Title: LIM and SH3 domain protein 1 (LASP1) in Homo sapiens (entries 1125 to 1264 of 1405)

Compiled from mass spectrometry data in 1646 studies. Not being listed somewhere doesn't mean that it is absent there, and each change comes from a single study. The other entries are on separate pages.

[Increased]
subarachnoid hemorrhage vs control [cerebrospinal fluid from human patients]: 1.9-fold (n=4)
colorectal cancer tumor vs adjacent normal tissue [colon tissue from colorectal cancer patients]: 1.7-fold (n=45)
FBL knockdown vs scrambled control, 48 h [cultured human cells]: 1.3-fold (n=3)
FBL knockdown vs scrambled control, 96 h [cultured human cells]: 1.4-fold (n=3)
embryoid body differentiation vs undifferentiated stem cells [embryoid bodies differentiated from human HS980 embryonic stem cells vs human HS980 embryonic stem cells]: 1.5-fold (n=3)
UVA irradiation (7 days) vs unirradiated [primary normal human epidermal keratinocytes (NHEK) expanded in culture]: 1.5-fold (n=3)
active eosinophilic esophagitis vs controls without active disease [esophageal biopsies from people]: 1.8-fold (n=15)
neoplastic parenchyma vs histologically healthy acinar parenchyma [microdissected parenchymal regions of pancreas from pancreatic ductal adenocarcinoma patients]: 2.3-fold (n=9)
YRDC knockdown vs control knockdown, both in high threonine medium [human GSC456 glioblastoma stem cells]: 1.6-fold (n=4)
chloroquine vs untreated [human Hap1 cells]: 1.4-fold (n=2)
gefitinib-resistant HCC827/GR vs parental HCC827 [human HCC827 lung adenocarcinoma cells]: 7.8-fold (n=3)
TGFB1 (10 ng/mL, 48 h) vs untreated [human HCCLM3 hepatocellular carcinoma cells]: 2.7-fold (n=3)
non-peripartum cardiomyopathy vs healthy donors [left ventricular myocardium of adult women]: 1.4-fold (n=4)
MRPS27 knockout vs wild type [human HEK293 cells]: 1.5-fold (n=4)
ATP5F1B knockout vs wild type [human HEK293 cells]: 1.6-fold (n=3)
chronic heat stress 39 °C for 4 days vs 37 °C, Hsp90α knockout [human HEK293T cells]: 1.8-fold (n=3)
chronic heat stress 39 °C for 4 days vs 37 °C, Hsp90β knockout [human HEK293T cells]: 1.6-fold (n=3)
14 days on 2D polystyrene vs day 0 [CD34-positive hematopoietic stem cells from mobilized peripheral blood of healthy donors, expanded in vitro]: 1.5-fold (n=4)
day 12 of HC3X differentiation vs day 0 undifferentiated [human induced pluripotent stem cells undergoing hepatogenic differentiation]: 1.9-fold (n=4)
day 20 of HC3X differentiation vs day 0 undifferentiated [human induced pluripotent stem cells undergoing hepatogenic differentiation]: 1.9-fold (n=4)
ATRA (10 µM, 72 h) vs no ATRA, wild type [human HL-60 cells]: 2.2-fold (n=2)
sodium butyrate (0.5 mM, 5 days) vs undifferentiated [human HL-60 clone 15 cells]: 1.7-fold (n=4)
sodium butyrate plus IL-5 (5 days) vs undifferentiated [human HL-60 clone 15 cells]: 1.7-fold (n=4)
50 µM mitragynine (24 h) vs DMSO vehicle [human HT-29 colorectal adenocarcinoma cells]: 1.6-fold (n=5)
ionizing radiation-induced senescence vs proliferating cells [human hTERT RPE-1 retinal pigment epithelial cells]: 1.9-fold (n=4)
Zika virus infection vs mock, in empty-vector control cells [human Huh7.5 hepatoma cells transduced with lentivirus]: 1.9-fold (n=4)
day 7 vs day 0 of differentiation [human imBMEP-A immortalized bone marrow erythroid progenitor cells]: 4.3-fold (n=8)
pro-fibrotic conditions (no bFGF, higher seeding density) vs control (bFGF) [decellularized extracellular matrix deposited by iPSC-derived cardiac fibroblasts]: 2.7-fold (n=3)
day 60 vs day 5 of maturation, wild type [human iPSC-derived cardiomyocytes]: quantified only in WT day 60 flat (n=3)
iPSC-derived endothelial cells (day 21) vs undifferentiated iPSCs [human iPSC-derived endothelial cells vs human induced pluripotent stem cells]: 7.7-fold (n=3)
day 17 of differentiation vs day 0 [human induced pluripotent stem cells differentiated into keratinocytes in culture]: 2-fold (n=5)
day 28 of neuronal differentiation vs undifferentiated iPSCs [human KOLF2.1J iPSCs differentiated into neurons in culture]: 1.5-fold (n=5)
day 4 of differentiation vs day 0 iPSCs [human Ff-I01 iPSCs differentiated into hepatocyte-like cells in 2D culture]: 1.4-fold (n=2)
day 13 of differentiation vs day 0 iPSCs [human Ff-I01 iPSCs differentiated into hepatocyte-like cells in 2D culture]: 1.6-fold (n=3)
day 17 of differentiation vs day 0 iPSCs [human Ff-I01 iPSCs differentiated into hepatocyte-like cells in 2D culture]: 1.6-fold (n=2)
day 21 of differentiation vs day 0 iPSCs [human Ff-I01 iPSCs differentiated into hepatocyte-like cells in 2D culture]: 3-fold (n=3)
apical-out suspension culture vs Matrigel culture, both in differentiation medium for 6 days [human jejunal enteroids derived from adult stem cells]: 2.7-fold (n=4)
chronic BRAF-inhibitor resistant vs parental, both DMSO-treated [human K029A melanoma cells]: 1.9-fold (n=3)
PMA vs untreated, in SNORD98-inactivated cells [human K562 cells with SNORD98 gene inactivated]: 1.9-fold (n=4)
PMA vs untreated, in SNORD91A-inactivated cells [human K562 cells with SNORD91A gene inactivated]: 2-fold (n=4)
MYLIP knockdown vs non-targeting control [lysosomes isolated by Lyso-IP from human K562 CRISPRi cells (total lysosomal extract)]: 1.4-fold (n=3)
ATP6V1E1 knockdown vs non-targeting control [lysosomes isolated by Lyso-IP from human K562 CRISPRi cells (total lysosomal extract)]: 2-fold (n=3)
lymphocyte-rich hepatocellular carcinoma vs adjacent normal tissue [formalin-fixed paraffin-embedded liver tissue from patients with hepatocellular carcinoma]: 1.5-fold (n=13)
bicalutamide-resistant vs parental [human LNCaP prostate cancer cells grown as 3D organoids in matrix]: 2.1-fold (n=4)
apalutamide-resistant vs parental [human LNCaP prostate cancer cells grown as 3D organoids in matrix]: 2.6-fold (n=4)
day 15 of differentiation vs day 0, wild type [human LUHMES cells differentiated towards neurons in culture]: 12-fold (n=3)
M1 macrophages vs monocytes [monocyte-derived myeloid cells from healthy human blood donors vs monocytes from healthy human blood donors]: 2.2-fold (n=3)
M2 macrophages vs monocytes [monocyte-derived myeloid cells from healthy human blood donors vs monocytes from healthy human blood donors]: 2.3-fold (n=3)
STARD7 shRNA knockdown vs control shRNA [human MCF7 breast cancer cells]: 1.9-fold (n=3)
long-term estrogen-deprived (LTED) vs parental, both serum-starved and unstimulated [human MCF7 breast cancer cells]: 2.5-fold (n=3)
long-term estrogen-deprived (LTED) cells in their own estrogen-free medium vs parental cells in normal medium [human MCF7 breast cancer cells]: 2.3-fold (n=3)
long-term estrogen deprivation vs parental regular medium [human MCF7 breast cancer cells]: 2-fold (n=3)
palbociclib (7 days) vs DMSO, in serum-containing medium [human MDA-MB-231 breast cancer cells]: 1.3-fold (n=2)
palbociclib (7 days) vs DMSO [serum-free culture medium of human MDA-MB-231 breast cancer cells]: 1.5-fold (n=3)
MDA-MB-231 triple-negative breast cancer cells vs non-tumorigenic MCF-10A cells [human MDA-MB-231 breast cancer cells vs human MCF-10A breast epithelial cells]: 5.1-fold (n=9)
doxycycline-induced EWSR1-FLI1 knockdown vs untreated [human MHH-ES-1 Ewing sarcoma cells with doxycycline-inducible EWSR1-FLI1 shRNA]: 2.1-fold (n=3)
CAF-induced MDSC vs immature dendritic cells [monocyte-derived myeloid cells from healthy human blood donors]: 1.8-fold (n=3)
3D neurosphere culture vs 2D monolayer culture [iPSC-derived neural stem cells from human donors]: 1.5-fold (n=5)
MEK inhibitor (72 h) vs DMSO [human high-grade serous ovarian cancer cells]: 1.5-fold (n=3)
RMC-7977 (168 h) vs DMSO [human PANC-1 pancreatic cancer cells]: 1.7-fold (n=3)
pancreatic ductal adenocarcinoma vs normal [formalin-fixed paraffin-embedded pancreas tissue from people]: 2-fold (n=9)
day 59 duct-like organoids vs day 13 pancreatic progenitors [pancreatic cells differentiated in vitro from human embryonic stem cell line HUES8]: 1.4-fold (n=3)
castration-resistant LNCaP-AI vs hormone-naive LNCaP tumours [orthotopic tumours from human LNCaP prostate cancer cells grown in the prostate of male nude mice]: 6.6-fold (n=3)
day 3 vs day 0 of neuronal induction, 2D culture [human ReNcell neural stem cells differentiated into neurons]: 1.4-fold (n=2)
day 8 vs day 0 of neuronal induction, 2D culture [human ReNcell neural stem cells differentiated into neurons]: 1.7-fold (n=2)
day 18 vs day 0 of neuronal induction, 2D culture [human ReNcell neural stem cells differentiated into neurons]: 1.6-fold (n=2)
day 3 vs day 0 of neuronal induction, 3D culture [human ReNcell neural stem cells differentiated into neurons]: 1.4-fold (n=2)
day 8 vs day 0 of neuronal induction, 3D culture [human ReNcell neural stem cells differentiated into neurons]: 1.3-fold (n=2)
retinoic acid (7 days) vs vehicle [human SH-SY5Y neuroblastoma cells]: 1.8-fold (n=3)
FT671 vs DMSO, undifferentiated [human SH-SY5Y neuroblastoma cells]: 1.7-fold (n=3)
MZ1-resistant vs parental [human SUM159 breast cancer cells]: 3.6-fold (n=4)
postoperative leakage vs no leakage, day 3 after surgery [postoperative abdominal drain fluid from patients after pancreatic surgery]: 1.6-fold (n=14)
early-onset Alzheimer's disease vs age-matched cognitively unimpaired younger controls [post-mortem middle temporal lobe grey matter from human donors]: 1.6-fold (n=11)
Sertoli cell only syndrome vs obstructive azoospermia with normal spermatogenesis [formalin-fixed paraffin-embedded testis biopsies from men with azoospermia]: 2-fold (n=9)
PMA (24 h) vs untreated [human wild-type THP-1 cells]: 1.8-fold (n=4)
PMA (24 h) vs untreated, in CAPN2 knockout cells [human CAPN2-knockout THP-1 cells]: 1.7-fold (n=4)
PMA-differentiated M0 macrophages vs undifferentiated THP-1 monocytes [PMA-differentiated human THP-1 macrophages vs human THP-1 cells]: 2.9-fold (n=3)
prostratin vs untreated [human U1 promonocytic cells latently infected with HIV-1]: 1.6-fold (n=3)
prostratin vs untreated [human U937 promonocytic cells]: 1.4-fold (n=3)
reconditioning with whole blood vs decellularized [tissue-engineered human veins]: 2-fold (n=15)

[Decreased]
22Rv1 prostate cancer cells vs benign RWPE-1 cells, both in MEM [human 22Rv1 prostate cancer cells vs human RWPE-1 benign prostate epithelial cells]: 1.7-fold (n=3)
actinomycin D + nutlin-3a vs untreated [human A549 lung carcinoma cells (lysate)]: 1.9-fold (n=3)
influenza A virus infection (18 h) vs mock [human A549 cells]: 1.5-fold (n=3)
adrenocortical tumour vs normal adrenal tissue [adrenal gland tissue from children]: 1.9-fold (n=32)
term vs second trimester gestation [extracellular vesicles isolated from human amniotic fluid]: 2.1-fold (n=6)
EBV infection (2 days) vs uninfected [primary B cells isolated from human peripheral blood and cultured]: 1.7-fold (n=3)
EBV infection (4 days) vs uninfected [primary B cells isolated from human peripheral blood and cultured]: 2.3-fold (n=3)
EBV infection (7 days) vs uninfected [primary B cells isolated from human peripheral blood and cultured]: 2.1-fold (n=3)
EBV infection (14 days) vs uninfected [primary B cells isolated from human peripheral blood and cultured]: 2-fold (n=3)
EBV infection (28 days) vs uninfected [primary B cells isolated from human peripheral blood and cultured]: 2-fold (n=3)
chronic granulomatous disease vs healthy [purified blood neutrophil granulocytes from humans]: 1.5-fold (n=5)
adipogenic differentiation (14 days) vs undifferentiated [human bone marrow-derived mesenchymal stromal cells expanded in culture]: 2.8-fold (n=5)
60 days of differentiation vs undifferentiated stem cells [human neocortex-derived neuroepithelial stem cell cultures]: 3.1-fold (n=3)
90 days of differentiation vs undifferentiated stem cells [human neocortex-derived neuroepithelial stem cell cultures]: 2.3-fold (n=3)
120 days of differentiation vs undifferentiated stem cells [human neocortex-derived neuroepithelial stem cell cultures]: 1.6-fold (n=2)
rosiglitazone vs solvent control [adipocytes differentiated in culture from stromal vascular fraction cells of human subcutaneous adipose tissue]: 1.6-fold (n=7)
toxic epidermal necrolysis vs healthy skin [pan-cytokeratin-positive keratinocytes laser-microdissected from FFPE skin biopsies of people]: 1.8-fold (n=5)
Alzheimer's disease (Braak 4-6) vs non-demented controls (Braak 0-3) [frontal cortex tissue homogenates from human donors]: 1.6-fold (n=30)
cerebral amyloid angiopathy vs non-demented controls (Braak 0-3) [frontal cortex tissue homogenates from human donors]: 1.5-fold (n=5)
V8 protease (24 h) vs vehicle control [culture medium of human HaCaT keratinocytes]: 8.2-fold (n=5)
L444P GCase overexpression vs empty vector [human Flp-In T-REx HEK293 cells inducibly expressing V5-FLAG-tagged GCase or empty vector]: 1.5-fold (n=2)
ATP5MG-tFT expression vs no fusion protein [human HEK293 Flp-In T-REx cells]: 1.7-fold (n=4)
ATP5MG-tFT vs ILE-Deg-tFT expression [human HEK293 Flp-In T-REx cells]: 1.6-fold (n=4)
MG132 vs DMSO in complete medium [human HEK293T cells]: 1.9-fold (n=4)
MG132 vs DMSO in cysteine-free medium [human HEK293T cells]: 2-fold (n=4)
HCMV infection (72 h) vs mock, in wild-type cells [human HFF-1 foreskin fibroblasts]: 2.1-fold (n=4)
HCMV infection (48 h) vs mock, in ZAP knockout cells [human HFF-1 foreskin fibroblasts]: 1.7-fold (n=4)
HCMV infection (72 h) vs mock, in ZAP knockout cells [human HFF-1 foreskin fibroblasts]: 1.8-fold (n=4)
Torin2 (24 h) vs DMSO [human HMC3 microglial cells]: 1.5-fold (n=3)
day 1 vs day 0 of neuronal differentiation [H9 human embryonic stem cells differentiating into induced neurons by NGN2 induction]: 1.8-fold (n=2)
day 2 vs day 0 of neuronal differentiation [H9 human embryonic stem cells differentiating into induced neurons by NGN2 induction]: 3-fold (n=2)
day 4 vs day 0 of neuronal differentiation [H9 human embryonic stem cells differentiating into induced neurons by NGN2 induction]: 3.7-fold (n=2)
day 6 vs day 0 of neuronal differentiation [H9 human embryonic stem cells differentiating into induced neurons by NGN2 induction]: 4.3-fold (n=2); this study has 3 more such comparisons
iPSC 201B7 vs parental dermal fibroblasts [human induced pluripotent stem cells 201B7 vs human dermal fibroblasts HDF1388 in culture]: 2.9-fold (n=3)
aneurysm tissue without thrombus vs control aorta [infrarenal abdominal aorta tissue from human adults]: 4.3-fold (n=5)
JC polyomavirus infection (day 14) vs mock infection [small extracellular vesicles from the supernatant of human iPSC-derived astrocytes]: 1.6-fold (n=4)
JC polyomavirus infection (day 21) vs mock infection [small extracellular vesicles from the supernatant of human iPSC-derived astrocytes]: 1.7-fold (n=4)
JC polyomavirus infection (day 28) vs mock infection [small extracellular vesicles from the supernatant of human iPSC-derived astrocytes]: 1.6-fold (n=4)
day 3 of neuronal differentiation vs undifferentiated iPSCs [human KOLF2.1J iPSCs differentiated into neurons in culture]: 3.6-fold (n=5)
day 7 of neuronal differentiation vs undifferentiated iPSCs [human KOLF2.1J iPSCs differentiated into neurons in culture]: 2.6-fold (n=5)
day 1 vs day 0 of doxycycline-induced NGN3 differentiation [human NGN3-inducible iPSC-derived neurons (NGN3m line) differentiated in culture]: 1.5-fold (n=3)
day 3 vs day 0 of doxycycline-induced NGN3 differentiation [human NGN3-inducible iPSC-derived neurons (NGN3m line) differentiated in culture]: 3.1-fold (n=3)
day 5 vs day 0 of doxycycline-induced NGN3 differentiation [human NGN3-inducible iPSC-derived neurons (NGN3m line) differentiated in culture]: 5.2-fold (n=3)
day 5 vs day 3 of doxycycline-induced NGN3 differentiation [human NGN3-inducible iPSC-derived neurons (NGN3m line) differentiated in culture]: 1.7-fold (n=3)
HSV-1 (MOI 0.1, 5 days) vs mock infection [human iPSC-derived (KOLF2.1J) neurons differentiated for 21 days]: 2.6-fold (n=3)
HSV-1 (MOI 1, 5 days) vs mock infection [human iPSC-derived (KOLF2.1J) neurons differentiated for 21 days]: 2.8-fold (n=3)
erdafitinib-resistant vs parental [human JMSU1 bladder cancer cells]: 1.9-fold (n=3)
imatinib-resistant ImR vs parental K562, both drug-free [human K562 chronic myeloid leukemia cells and their imatinib-resistant derivative ImR]: 2.1-fold (n=4)
chromophobe renal cell carcinoma tumour vs adjacent healthy kidney tissue [adjacent non-tumour kidney tissue from patients with chromophobe renal cell carcinoma]: 2.5-fold (n=10)
100 nM CG-428 (2 h) vs DMSO [human KM-12 colorectal cancer cells]: 1.6-fold (n=3)
differentiation day 3 (72 h) vs proliferating myoblasts (day -1) [immortalized human KM155C25 skeletal muscle satellite cells]: 1.4-fold (n=3)
differentiation day 4 (96 h) vs proliferating myoblasts (day -1) [immortalized human KM155C25 skeletal muscle satellite cells]: 1.5-fold (n=3)
LNCaP prostate cancer cells vs benign RWPE-1 cells, both in MEM [human LNCaP prostate cancer cells vs human RWPE-1 benign prostate epithelial cells]: 14-fold (n=3)
100 nM crenolanib vs DMSO control [extracellular vesicles secreted by human MOLM-14 acute myeloid leukemia cells]: 1.6-fold (n=3)
10 nM crenolanib plus 50 nM HPI-1 vs DMSO control [extracellular vesicles secreted by human MOLM-14 acute myeloid leukemia cells]: 1.3-fold (n=3)
IGF1 supplementation vs none, day 3 of differentiation [primary human myotubes differentiated in culture from skeletal muscle myoblasts in serum-free medium]: 1.5-fold (n=4)
5 uM brequinar (24 h) vs DMSO [human PaTu-8902 pancreatic cancer cells]: 1.3-fold (n=3)
500 nM brequinar (7 days) vs DMSO [human PaTu-8902 pancreatic cancer cells]: 1.9-fold (n=3)
5 uM brequinar (7 days) vs DMSO [human PaTu-8902 pancreatic cancer cells]: 1.8-fold (n=3)
prostate cancer (all five grades pooled) vs benign prostatic hyperplasia [prostate tissue from men after radical prostatectomy]: 1.5-fold (n=5)